Title: Sus scrofa RPS4X (40S ribosomal protein S4)

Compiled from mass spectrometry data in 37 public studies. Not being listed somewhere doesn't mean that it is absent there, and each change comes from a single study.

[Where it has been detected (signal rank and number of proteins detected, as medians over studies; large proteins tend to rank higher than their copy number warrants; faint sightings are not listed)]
cecum	#67 of 3500 (1 study)
stomach fundus	#56 of 2400 (1 study)
pancreas	#96 of 6500 (2 studies, 55 to 140)
pancreatic ductal organoids	#110 of 8300 (1 study)
distal colon	#100 of 3200 (1 study)
IPEC-J2 cells (Sus scrofa with Salmonella enterica)	#83 of 2100 (1 study)
proximal colon	#120 of 3500 (1 study)
IPEC-J2 cells	#100 of 2000 (1 study)
duodenum	#140 of 3500 (1 study)
stomach pylorus	#160 of 3000 (1 study)
pituitary gland	#240 of 6400 (1 study)
jejunum	#200 of 3500 (1 study)
ileum	#230 of 3300 (1 study)
small intestine submucosa	#150 of 1300 (1 study)
jejunum (Sus scrofa domesticus with Porcine epidemic diarrhea virus)	#150 of 1300 (1 study)
peripheral blood mononuclear cells	#230 of 2800 (1 study)
left ventricle	#320 of 5000 (1 study)
right ventricle	#360 of 5000 (1 study)
right atrium	#360 of 5200 (1 study)
jejunum	#180 of 1300 (1 study)
left atrium	#360 of 5200 (1 study)
liver	#380 of 3700 (2 studies, 330 to 420)
articular cartilage	#140 of 520 (1 study)
airway leukocytes	#320 of 2400 (1 study)
kidney	#380 of 3300 (1 study)
lung	#430 of 2800 (2 studies, 120 to 740)
lung	#580 of 4200 (2 studies, 120 to 1000)
granulosa cells	#550 of 3700 (2 studies, 260 to 850)
oocytes	#380 of 1700 (1 study)
breast	#430 of 2200 (1 study)
vocal fold	#380 of 1600 (1 study)
longissimus dorsi muscle	#690 of 5100 (1 study)
bladder urothelium	#220 of 490 (1 study)
heart	#540 of 2400 (1 study)
anterior pituitary cells	#1000 of 6400 (1 study)
heart left ventricle	#660 of 2400 (2 studies, 610 to 720)
heart	#520 of 1400 (1 study)
skeletal muscle	#790 of 3000 (1 study)
cerebral cortex	#970 of 4600 (1 study)
caudate nucleus	#1000 of 5100 (1 study)
lung upper lobe	#780 of 2900 (1 study)
endometrium	#1100 of 5100 (1 study)
lung lower lobe	#840 of 3200 (1 study)

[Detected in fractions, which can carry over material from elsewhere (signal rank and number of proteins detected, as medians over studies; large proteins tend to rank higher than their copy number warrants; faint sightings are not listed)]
liver, microsomes	#67 of 1800 (1 study)
liver, microsomes	#92 of 1600 (1 study)
stomach, extracellular matrix	#150 of 560 (1 study)
small intestine, decellularized extracellular matrix	#190 of 730 (1 study)
small intestine, extracellular matrix	#190 of 700 (1 study)
gastric parietal cells, tubulovesicles	#420 of 2400 (1 study)
gastric parietal cells, stimulation-associated vesicles	#540 of 2400 (1 study)